**Glycine--tRNA ligase (glyS) in Mycolicibacterium smegmatis [A0R0R9]**

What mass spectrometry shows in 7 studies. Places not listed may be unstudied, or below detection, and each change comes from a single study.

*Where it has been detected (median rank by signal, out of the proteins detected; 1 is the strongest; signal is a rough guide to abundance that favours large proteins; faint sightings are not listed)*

cultured cells	#200 of 3200 (6 studies, 140 to 560)

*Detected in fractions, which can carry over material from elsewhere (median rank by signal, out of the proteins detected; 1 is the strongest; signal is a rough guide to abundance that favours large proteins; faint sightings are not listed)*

cultured cells, soluble fraction	#86 of 1600 (1 study)
cultured cells, ribosomes	#390 of 3100 (1 study)